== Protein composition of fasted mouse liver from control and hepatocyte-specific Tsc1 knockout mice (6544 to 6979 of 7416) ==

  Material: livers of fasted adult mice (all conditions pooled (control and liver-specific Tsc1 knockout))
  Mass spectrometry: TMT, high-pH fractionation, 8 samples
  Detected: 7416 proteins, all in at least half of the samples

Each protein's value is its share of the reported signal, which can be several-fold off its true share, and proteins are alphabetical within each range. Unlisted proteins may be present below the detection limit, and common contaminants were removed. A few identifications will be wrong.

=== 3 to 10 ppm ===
  A0A0G2JEA5
  Multidrug resistance-associated protein 1 (Abcc1)
  Alpha/beta hydrolase domain-containing protein 17C (Abhd17c)
  Acyl-Coenzyme A binding domain containing 4 (Acbd4)
  Actin-related protein 8 (Actr8)
  tRNA-specific adenosine deaminase 2 (Adat2)
  Adenylate cyclase type 6 (Adcy6/Adcy5)
  Adhesion G protein-coupled receptor F5 (Adgrf5)
  Adhesion G protein-coupled receptor L4 (Adgrl4)
  Adiponectin receptor protein 2 (Adipor2)
  Adipocyte enhancer-binding protein 1 (Aebp1)
  Arf-GAP with GTPase, ANK repeat and PH domain-containing protein 1 (Agap1)
  Arf-GAP with GTPase, ANK repeat and PH domain-containing protein 3 (Agap3)
  AKT-interacting protein (Aktip)
  Dolichyl pyrophosphate Man9GlcNAc2 alpha-1,3-glucosyltransferase (Alg6)
  Alpha-ketoglutarate-dependent dioxygenase alkB homolog 7, mitochondrial (Alkbh7)
  Alkaline phosphatase, tissue-nonspecific isozyme (Alpl)
  AMP deaminase 3 (Ampd3)
  Pancreatic alpha-amylase 2a5 (Amy2a5)
  Ankyrin-2 (Ank2)
  Ankyrin repeat domain-containing protein 11 (Ankrd11)
  Ankyrin repeat domain-containing protein 13A (Ankrd13a)
  Ankyrin repeat domain 50 (Ankrd50)
  AP-4 complex subunit beta-1 (Ap4b1)
  Apolipoprotein N (Apon)
  Arf-GAP with Rho-GAP domain, ANK repeat and PH domain-containing protein 2 (Arap2)
  ADP-ribosylation factor 2 (Arf2)
  Rho GTPase activating protein 4 (Arhgap4)
  AT-rich interactive domain-containing protein 4A (Arid4a)
  ADP-ribosylation factor-like protein 15 (Arl15)
  ADP-ribosylation factor-like protein 5B (Arl5b)
  ADP-ribosylation factor-like protein 6 (Arl6)
  Arylsulfatase K (Arsk)
  Cyclic AMP-dependent transcription factor ATF-2 (Atf2)
  Autophagy-related protein 101 (Atg101)
  Ubiquitin-like protein ATG12 (Atg12)
  Polyamine-transporting ATPase 13A2 (Atp13a2)
  Attractin-like protein 1 (Atrnl1)
  Ataxin-1 (Atxn1)
  Ataxin-1-like (Atxn1l)
  Beta-1,3-galactosyltransferase 6 (B3galt6)
  Beta-1,4-galactosyltransferase 5 (B4galt5)
  Beta-1,4-glucuronyltransferase 1 (B4gat1)
  BPTF-associated chromatin complex component 1 (Bacc1)
  BAG family molecular chaperone regulator 4 (Bag4)
  Bromodomain adjacent to zinc finger domain protein 1A (Baz1a)
  Biogenesis of lysosome-related organelles complex 1 subunit 3 (Bloc1s3)
  BTB/POZ domain-containing protein 1 (Btbd1)
  BTB/POZ domain-containing protein 7 (Btbd7)
  18S rRNA (guanine-N(7))-methyltransferase (Bud23)
  Complement C1q subcomponent subunit A (C1qa)
  Complement C2 (C2)
  Complement component C7 (C7)
  Voltage-dependent P/Q-type calcium channel subunit alpha-1A (Cacna1a)
  Calcium homeostasis modulator protein 2 (Calhm2)
  Calcium/calmodulin-dependent protein kinase type 1D (Camk1d)
  Calpain-5 (Capn5)
  Caspase recruitment domain-containing protein 10 (Card10)
  E3 ubiquitin-protein ligase Hakai (Cbll1)
  E3 SUMO-protein ligase CBX4 (Cbx4)
  Coiled-coil domain-containing protein 86 (Ccdc86)
  C-C motif chemokine 9 (Ccl9)
  Cell cycle progression protein 1 (Ccpg1)
  CD177 antigen (Cd177)
  B-cell receptor CD22 (Cd22)
  CD44 antigen (Cd44)
  CD48 antigen (Cd48)
  Dual specificity protein phosphatase CDC14B (Cdc14b)
  Serine/threonine-protein kinase MRCK gamma (Cdc42bpg)
  Cyclin-dependent kinase 17 (Cdk17/Cdk16)
  Cyclin-dependent kinase 2-associated protein 2 (Cdk2ap2/Cdk2ap1)
  Centrosomal protein of 135 kDa (Cep135)
  Centrosome-associated protein 350 (Cep350)
  Complement factor H-related 2 (Cfhr2)
  Chromosome alignment-maintaining phosphoprotein 1 (Champ1)
  Coiled-coil-helix-coiled-coil-helix domain containing 10 (Chchd10)
  Cholinephosphotransferase 1 (Chpt1)
  Corepressor interacting with RBPJ 1 (Cir1)
  Chloride channel protein 2 (Clcn2)
  H(+)/Cl(-) exchange transporter 4 (Clcn4)
  Circadian locomoter output cycles protein kaput (Clock)
  COX assembly mitochondrial protein homolog (Cmc1)
  Metal transporter CNNM2 (Cnnm2)
  Cytochrome c oxidase assembly factor 4 homolog, mitochondrial (COA4)
  Cytochrome c oxidase assembly factor 5 (Coa5)
  Coilin (Coil)
  Coronin-2A (Coro2a)
  Cytochrome c oxidase assembly protein COX16 homolog, mitochondrial (Cox16)
  Carboxypeptidase A4 (Cpa4/Cpa2)
  Copine-8 (Cpne8/Cpne5)
  Rootletin (Crocc)
  Protein CTLA-2-alpha (Ctla2a)
  Cathepsin G (Ctsg)
  Cytoplasmic tRNA 2-thiolation protein 1 (Ctu1)
  Cytochrome P450 26A1 (Cyp26a1)
  Cytohesin-3 (Cyth3)
  DALR anticodon-binding domain-containing protein 3 (Dalrd3)
  D-aspartate oxidase (Ddo)
  RNA helicase (Ddx19b)
  DExD/H box helicase 60 (Ddx60)
  Differentially expressed in FDCP 8 (Def8)
  DENN domain-containing protein 3 (Dennd3)
  DENN domain-containing protein 5A (Dennd5a)
  Probable ATP-dependent RNA helicase DHX35 (Dhx35)
  Probable ATP-dependent RNA helicase DHX40 (Dhx40)
  Dimethyladenosine transferase (Dimt1)
  Dynein axonemal assembly factor 5 (Dnaaf5)
  Dynein, axonemal, heavy chain 9 (Dnah9)
  DnaJ homolog subfamily B member 9 (Dnajb9)
  DnaJ homolog subfamily C member 12 (Dnajc12)
  DnaJ homolog subfamily C member 15 (Dnajc15)
  Dolichyldiphosphatase 1 (Dolpp1)
  Protein DOP1A (Dop1a)
  Diphthine methyltransferase (Dph7)
  Dysbindin (Dtnbp1)
  Dual specificity protein phosphatase 12 (Dusp12)
  Dynein light chain 1, cytoplasmic (Dynll1)
  Ear6 protein (Ear6)
  Protein ecdysoneless homolog (Ecd)
  EEF1A lysine methyltransferase 2 (Eef1akmt2)
  EGF-containing fibulin-like extracellular matrix protein 2 (Efemp2)
  Eukaryotic translation initiation factor 4E type 3 (Eif4e3)
  Eukaryotic translation initiation factor 4E transporter (Eif4enif1)
  ETS-related transcription factor Elf-1 (Elf1)
  Elongator complex protein 5 (Elp5)
  Epithelial membrane protein 2 (Emp2)
  Protein enabled homolog (Enah)
  Protein EOLA1 (Eola1)
  DNA excision repair protein ERCC-5 (Ercc5)
  3'-5' exoribonuclease 1 (Eri1)
  Splicing factor ESS-2 homolog (Ess2)
  Electron transfer flavoprotein beta subunit lysine methyltransferase (Etfbkmt)
  Exosome complex component CSL4 (Exosc1)
  Coagulation factor VII (F7)
  Constitutive coactivator of peroxisome proliferator-activated receptor gamma (Fam120b)
  Glycosaminoglycan xylosylkinase (Fam20b)
  Uncharacterized protein FAM241A (Fam241a)
  F-box DNA helicase 1 (Fbh1)
  High affinity immunoglobulin gamma Fc receptor I (Fcgr1)
  F-BAR and double SH3 domains protein 1 (Fchsd1)
  Ferredoxin-fold anticodon-binding domain-containing protein 1 homolog (Fdxacb1)
  Four and a half LIM domains protein 3 (Fhl3)
  Peptidyl-prolyl cis-trans isomerase FKBP7 (Fkbp7)
  Formin-binding protein 4 (Fnbp4)
  Protein farnesyltransferase subunit beta (Fntb)
  Forkhead box protein P1 (Foxp1)
  FERM domain-containing protein 4B (Frmd4b)
  40S small subunit processome assembly factor 1 (Fsaf1)
  GDP-fucose protein O-fucosyltransferase 4 (Fut11)
  Frizzled-7 (Fzd7/Fzd2)
  Gamma-aminobutyric acid receptor-associated protein (Gabarap)
  Polypeptide N-acetylgalactosaminyltransferase 11 (Galnt11)
  Gem-associated protein 2 (Gemin2)
  Glucose-fructose oxidoreductase domain-containing protein 1 (Gfod1)
  Growth hormone receptor (Ghr)
  Glucose-induced degradation protein 4 homolog (Gid4)
  Predicted gene 7694 (Gm7694)
  GEM-interacting protein (Gmip)
  Guanine nucleotide-binding protein G(t) subunit alpha-1 (Gnat1)
  Glypican-6 (Gpc6)
  Transmembrane glycoprotein NMB (Gpnmb)
  Protein GPR107 (Gpr107)
  Putative GTP-binding protein 6 (Gtpbp6)
  Glucoside xylosyltransferase 1 (Gxylt1)
  Histone H2A type 2-B (H2ac21)
  Histone acetyltransferase type B catalytic subunit (Hat1)
  HAUS augmin-like complex, subunit 6 (Haus6)
  HMG box-containing protein 1 (Hbp1)
  Histone deacetylase 3 (Hdac3)
  Histone deacetylase 8 (Hdac8)
  5'-deoxynucleotidase HDDC2 (Hddc2)
  Hypoxia-inducible factor 1-alpha inhibitor (Hif1an)
  HIG1 domain family member 1A, mitochondrial (Higd1a)
  BLOC-2 complex member HPS6 (Hps6)
  Interferon activated gene 207 (Ifi207)
  Intraflagellar transport protein 22 homolog (Ift22)
  Intraflagellar transport protein 25 homolog (Ift25)
  Immunoglobulin heavy variable 1-39 (Ighv1-39)
  Immunoglobulin heavy variable 1-82 (Ighv1-82)
  Immunoglobulin heavy variable 1-84 (Ighv1-84)
  Immunoglobulin heavy variable 1-85 (Ighv1-85)
  Immunoglobulin heavy variable 14-2 (Ighv14-2)
  Immunoglobulin superfamily member 11 (Igsf11)
  Interleukin-1 receptor-associated kinase-like 2 (Irak2)
  Interleukin-1 receptor-associated kinase 3 (Irak3)
  Interferon regulatory factor 9 (Irf9)
  KICSTOR complex protein ITFG2 (Itfg2)
  Integral membrane protein 2C (Itm2c)
  Junction-mediating and -regulatory protein (Jmy)
  Katanin p80 WD40 repeat-containing subunit B1 (Katnb1)
  Kelch repeat and BTB domain-containing protein 2 (Kbtbd2)
  Lysine-specific demethylase 5C (Kdm5c/Kdm5d)
  KH domain-containing, RNA-binding, signal transduction-associated protein 3 (Khdrbs3)
  Kinesin-like protein KIF16B (Kif16b)
  Kinesin light chain 2 (Klc2)
  Histone-lysine N-methyltransferase 2C (Kmt2c)
  Lysine-rich nucleolar protein 1 (Knop1)
  Kinase suppressor of Ras 1 (Ksr1)
  Purine nucleoside phosphorylase LACC1 (Lacc1)
  Leukocyte receptor cluster member 9 (Leng9)
  Protein lin-54 homolog (Lin54)
  Protein Lines homolog 1 (Lins1)
  Lysosomal cobalamin transport escort protein LMBD1 (Lmbrd1)
  Ligand of Numb protein X 2 (Lnx2)
  Lysyl oxidase homolog 4 (Loxl4)
  Leucine-rich repeat and calponin homology domain-containing protein 1 (Lrch1)
  Leucine-rich repeat serine/threonine-protein kinase 2 (Lrrk2)
  Latent-transforming growth factor beta-binding protein 1 (Ltbp1)
  Complex III assembly factor LYRM7 (Lyrm7)
  Protein MAK16 homolog (Mak16)
  Macrophage receptor MARCO (Marco)
  Methyl-CpG-binding domain protein 1 (Mbd1)
  Muscleblind-like protein 2 (Mbnl2)
  Membrane-bound transcription factor site-2 protease (Mbtps2)
  Mediator of DNA damage checkpoint protein 1 (Mdc1)
  Mediator of RNA polymerase II transcription subunit 15 (Med15)
  Mediator of RNA polymerase II transcription subunit 18 (Med18)
  Mediator of RNA polymerase II transcription subunit 20 (Med20)
  Myocyte-specific enhancer factor 2D (Mef2d/Mef2c)
  Major facilitator superfamily domain-containing protein 8 (Mfsd8)
  Ubiquitin carboxyl-terminal hydrolase MINDY-3 (Mindy3)
  E3 ubiquitin-protein ligase makorin-2 (Mkrn2)
  DNA mismatch repair protein Mlh1 (Mlh1)
  Btk-PH-domain binding protein (Mllt1)
  MOB kinase activator 3A (Mob3a)
  Motile sperm domain-containing protein 1 (Mospd1)
  DNA-3-methyladenine glycosylase (Mpg)
  U3 small nucleolar ribonucleoprotein protein MPP10 (Mphosph10)
  M-phase phosphoprotein 6 (Mphosph6)
  Mpv17-like protein (Mpv17l)
  Large ribosomal subunit protein bL33m (Mrpl33)
  Large ribosomal subunit protein mL51 (Mrpl51)
  Small ribosomal subunit protein bS21m (Mrps21)
  E3 ubiquitin-protein ligase MSL2 (Msl2)
  Methionyl-tRNA formyltransferase, mitochondrial (Mtfmt)
  Major urinary protein 17 (Mup17)
  Matrix remodeling-associated protein 8 (Mxra8)
  Unconventional myosin-IXa (Myo9a)
  Neural cell adhesion molecule 1 (Ncam1)
  Neurochondrin (Ncdn)
  NADH dehydrogenase [ubiquinone] 1 beta subcomplex subunit 1 (Ndufb1)
  Serine/threonine-protein kinase Nek6 (Nek6)
  NHS-like protein 1 (Nhsl1)
  Notchless protein homolog 1 (Nle1)
  NACHT, LRR and PYD domains-containing protein 12 (Nlrp12)
  Nucleoside diphosphate kinase 6 (Nme6)
  Nicotinamide riboside kinase 1 (Nmrk1)
  Oxysterols receptor LXR-alpha (Nr1h3)
  Bile acid receptor (Nr1h4)
  Neuropilin-2 (Nrp2)
  Neurexin-1 (Nrxn1)
  Oxidized purine nucleoside triphosphate hydrolase (Nudt1)
  FMR1-interacting protein NUFIP1 (Nufip1)
  Nucleoredoxin (Nxn)
  One cut domain family member 3 (Onecut3/Onecut2)
  Prolyl 3-hydroxylase 1 (P3h1)
  Prenylcysteine oxidase 1-like (Pcyox1l)
  [Pyruvate dehydrogenase (acetyl-transferring)] kinase isozyme 3, mitochondrial (Pdk3)
  PDZ and LIM domain protein 2 (Pdlim2)
  PDCD10 and GCKIII kinases-associated protein 1 (Pgcka1)
  PHD finger protein 11 (Phf11)
  PHD finger protein 20-like protein 1 (Phf20l1)
  GPI alpha-1,2-mannosyltransferase 3 (Pigb)
  Phosphatidylinositol 3-kinase regulatory subunit beta (Pik3r2)
  E3 ubiquitin-protein ligase Praja-2 (Pja2)
  Cytosolic phospholipase A2 (Pla2g4a)
  Pleckstrin homology domain-containing family A member 3 (Plekha3)
  Pleckstrin homology domain-containing family M member 1 (Plekhm1)
  Proteolipid protein 2 (Plp2)
  Plastin-1 (Pls1)
  Plexin-A2 (Plxna2)
  Plexin-D1 (Plxnd1)
  Protein POF1B (Pof1b)
  Protein O-glucosyltransferase 2 (Poglut2)
  DNA polymerase alpha catalytic subunit (Pola1)
  DNA polymerase subunit gamma-1 (Polg)
  DNA-directed RNA polymerase I subunit RPA2 (Polr1b)
  DNA-directed RNA polymerase II subunit RPB9 (Polr2i)
  DNA-directed RNA polymerase II subunit RPB11 (Polr2j)
  Protein O-linked-mannose beta-1,4-N-acetylglucosaminyltransferase 2 (Pomgnt2)
  Ribonuclease P/MRP protein subunit POP5 (Pop5)
  Peptidyl-prolyl cis-trans isomerase C (Ppic)
  Protein phosphatase 1 regulatory subunit 14B (Ppp1r14b)
  Protein phosphatase 1 regulatory subunit 16A (Ppp1r16a)
  Serine/threonine-protein phosphatase 2A 56 kDa regulatory subunit gamma isoform (Ppp2r5c)
  Serine/threonine-protein phosphatase 2B catalytic subunit beta isoform (Ppp3cb)
  Calcineurin subunit B type 1 (Ppp3r1)
  PR domain zinc finger protein 2 (Prdm2)
  Protein arginine N-methyltransferase 6 (Prmt6)
  Peroxiredoxin-like 2C (Prxl2c)
  Tyrosine-protein phosphatase non-receptor type 3 (Ptpn3)
  Protein tyrosine phosphatase receptor type C-associated protein (Ptprcap)
  PWWP domain-containing protein 2B (Pwwp2b)
  PX domain-containing protein 1 (Pxdc1)
  Bombesin receptor-activated protein C6orf89 homolog (Q99KU6)
  UPF0449 protein C19orf25 homolog (Q9D7E4)
  Mitochondrial protein C2orf69 homolog (Q9D9H8)
  Ras-related protein Rab-23 (Rab23)
  Ras-related protein Rab-31 (Rab31)
  Ras-related protein Rab-3A (Rab3a)
  Prenylated Rab acceptor protein 1 (Rabac1)
  Rab9 effector protein with kelch motifs (Rabepk)
  RNA guanine-N7 methyltransferase activating subunit (Ramac)
  Ras-related protein Rap-2a (Rap2a)
  Ras association domain-containing protein 1 (Rassf1)
  Ras association domain-containing protein 2 (Rassf2)
  Ras association domain-containing protein 6 (Rassf6)
  RanBP-type and C3HC4-type zinc finger-containing protein 1 (Rbck1)
  Putative ribosome-binding factor A, mitochondrial (Rbfa)
  RNA-binding protein 45 (Rbm45)
  RNA-binding motif protein, X-linked 2 (Rbmx2)
  DNA polymerase zeta catalytic subunit (Rev3l)
  Raftlin (Rftn1)
  Telomere-associated protein RIF1 (Rif1)
  RAB7A-interacting MON1-CCZ1 complex subunit 1 (Rimoc1)
  GTP-binding protein Rit1 (Rit1)
  E3 ubiquitin-protein ligase RNF10 (Rnf10)
  E3 ubiquitin-protein ligase RNF169 (Rnf169)
  E3 ubiquitin-protein ligase RNF26 (Rnf26)
  Retinitis pigmentosa 9 protein homolog (rp9)
  Active regulator of SIRT1 (Rps19bp1)
  Ribosomal protein S6 kinase alpha-4 (Rps6ka4)
  Ribosomal protein S6 kinase beta-1 (Rps6kb1)
  RING finger and SPRY domain-containing protein 1 (Rspry1)
  Serum amyloid A-1 protein (Saa1)
  SAM and SH3 domain-containing protein 1 (Sash1)
  Protein SDA1 homolog (Sdad1)
  Syndecan-2 (Sdc2)
  Syndecan-4 (Sdc4)
  SEC14-like protein 1 (Sec14l1)
  Selenoprotein K (Selenok)
  Septin-5 (Septin5)
  Secretion-regulating guanine nucleotide exchange factor (Sergef)
  Serine incorporator 1 (Serinc1)
  Serpin A11 (Serpina11)
  SAGA-associated factor 29 (Sgf29)
  E3 ubiquitin-protein ligase SHPRH (Shprh)
  Protein SHQ1 homolog (Shq1/Suclg2)
  Protein Shroom3 (Shroom3)
  NAD-dependent protein deacetylase sirtuin-1 (Sirt1)
  Sodium-dependent phosphate transport protein 3 (Slc17a2)
  Thiamine transporter 1 (Slc19a2)
  Mitochondrial glutathione transporter SLC25A40 (Slc25a40)
  Solute carrier family 2, facilitated glucose transporter member 8 (Slc2a8)
  Zinc transporter 6 (Slc30a6)
  CMP-sialic acid transporter (Slc35a1)
  Solute carrier family 35 member E1 (Slc35e1)
  Zinc transporter ZIP11 (Slc39a11)
  Sodium- and chloride-dependent taurine transporter (Slc6a6)
  Sodium/hydrogen exchanger 9 (Slc9a9)
  Schlafen family member 5 (Slfn5)
  Pre-mRNA-splicing factor SLU7 (Slu7)
  Mothers against decapentaplegic homolog 3 (Smad3)
  Guanine nucleotide exchange protein SMCR8 (Smcr8)
  Smoothelin (Smtn)
  Single-strand selective monofunctional uracil DNA glycosylase (Smug1)
  Gamma-synuclein (Sncg)
  Transcription factor SOX-5 (Sox5/Sox6)
  Signal peptidase complex subunit 3 (Spcs3)
  Protein spinster homolog 1 (Spns1)
  Osteopontin (Spp1)
  SPRY domain-containing SOCS box protein 2 (Spsb2)
  Serum response factor-binding protein 1 (Srfbp1)
  Type 2 lactosamine alpha-2,3-sialyltransferase (St3gal6)
  Stathmin-2 (Stmn2)
  Syntaxin-11 (Stx11)
  Sulfotransferase (Sult2a3)
  DNA repair protein SWI5 homolog (Swi5)
  Transcriptional adapter 1 (Tada1)
  Transcription initiation factor TFIID subunit 11 (Taf11)
  TAF5-like RNA polymerase II p300/CBP-associated factor-associated factor 65 kDa subunit 5L (Taf5l)
  TBC1 domain family member 1 (Tbc1d1)
  TBC1 domain family member 23 (Tbc1d23)
  TBC1 domain family member 4 (Tbc1d4)
  Transforming growth factor beta regulator 1 (Tbrg1)
  T-complex protein 11-like protein 2 (Tcp11l2)
  Tyrosyl-DNA phosphodiesterase 1 (Tdp1)
  Dimethyladenosine transferase 2, mitochondrial (Tfb2m)
  Transmembrane and coiled-coil domain-containing protein 4 (Tmco4)
  Transmembrane emp24 domain-containing protein 3 (Tmed3)
  Protein TMED8 (Tmed8)
  BOS complex subunit TMEM147 (Tmem147)
  Transmembrane protein 220 (Tmem220)
  Transmembrane protein 41A (Tmem41a)
  Tropomodulin-1 (Tmod1)
  Tumor necrosis factor alpha-induced protein 8-like protein 3 (Tnfaip8l3)
  Taperin (Tprn)
  TNF receptor-associated factor 2 (Traf2)
  TNF receptor-associated factor 3 (Traf3)
  Trafficking protein particle complex subunit 14 (Trappc14)
  Tripartite motif-containing protein 26 (Trim26)
  Tripartite motif-containing protein 3 (Trim3)
  Probable tRNA (uracil-O(2)-)-methyltransferase (Trmt44)
  Tumor protein p53-inducible protein 11 (Trp53i11)
  Short transient receptor potential channel 4-associated protein (Trpc4ap)
  Pseudouridylate synthase TRUB1 (Trub1)
  tRNA-splicing endonuclease subunit Sen2 (Tsen2)
  tRNA-splicing endonuclease subunit Sen34 (Tsen34)
  Tsukushi (Tsku)
  Tetratricopeptide repeat protein 5 (Ttc5)
  Tetratricopeptide repeat protein 9C (Ttc9c)
  Titin (Ttn)
  Twinkle mtDNA helicase (Twnk)
  Ubiquitin-associated and SH3 domain-containing protein B (Ubash3b)
  Ubiquitin-conjugating enzyme E2 E2 (Ube2e2)
  UDP-glucuronosyltransferase 1A7 (Ugt1a7)
  UDP-glucuronosyltransferase 2A1 (Ugt2a1/Ugt2a2)
  BRCA1-A complex subunit RAP80 (Uimc1)
  Protein unc-119 homolog A (Unc119)
  Protein unc-13 homolog B (Unc13b)
  Protein unc-93 homolog B1 (Unc93b1)
  Uridine phosphorylase 2 (Upp2)
  Ubiquitin carboxyl-terminal hydrolase 36 (Usp36)
  Ubiquitin carboxyl-terminal hydrolase 48 (Usp48)
  Vesicle-associated membrane protein 4 (Vamp4)
  Transcription cofactor vestigial-like protein 4 (Vgll4)
  V-type immunoglobulin domain-containing suppressor of T-cell activation (Vsir)
  WW domain-binding protein 4 (Wbp4)
  WD repeat and coiled-coil-containing protein (Wdcp)
  WD repeat, SAM and U-box domain-containing protein 1 (Wdsub1)
  WW domain-containing oxidoreductase (Wwox)
  NEDD4-like E3 ubiquitin-protein ligase WWP1 (Wwp1)
  Protein YIPF6 (Yipf6)
  YjeF N-terminal domain-containing protein 3 (Yjefn3)
  Splicing factor YJU2 (Yju2)
  Probable ribonuclease ZC3H12C (Zc3h12c)
  Palmitoyltransferase ZDHHC20 (Zdhhc20)
  Zinc finger protein 825 (Zfp825)
  Zinc finger protein 869 (Zfp869)
  Zinc finger X-chromosomal protein (Zfx/Znf711)
  Zinc finger CCCH-type with G patch domain-containing protein (Zgpat)
  Zinc finger MIZ domain-containing protein 2 (Zmiz2)
  Zinc finger protein 143 (Znf143)
  Zinc finger protein 148 (Znf148)
  Zinc finger protein 652 (Znf652)
  Zinc finger protein 865 (Znf865)